**Pseudomonas putida XenA (xenA) [Q88NF7]**

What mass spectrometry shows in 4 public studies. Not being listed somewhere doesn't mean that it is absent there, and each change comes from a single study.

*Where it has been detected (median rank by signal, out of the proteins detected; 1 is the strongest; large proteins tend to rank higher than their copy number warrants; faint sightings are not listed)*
cultured cells; #1300 of 2600 (3 studies, 1200 to 1400)

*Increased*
isoprenol vs no isoprenol [Pseudomonas putida KT2440 strain HGL0500 cultured in M9 glucose medium]: 1.9x (n=3)
isoprenol vs no isoprenol [Pseudomonas putida KT2440 strain HGL0640 cultured in M9 glucose medium]: 7x (n=3)
48 h vs 8 h in deepwell plates [Pseudomonas putida KT2440 engineered strain 2595]: 2.4x (n=3)
48 h vs 8 h in tubes [Pseudomonas putida KT2440 engineered strain 2595]: 1.9x (n=3)
30 mM NaF vs no NaF in PP_3125 deletion [Pseudomonas putida KT2440 cells in early exponential growth]: 2.2x (n=3)
0.2 mM NaF vs no NaF in crcB deletion [Pseudomonas putida KT2440 cells in early exponential growth]: 1.8x (n=3)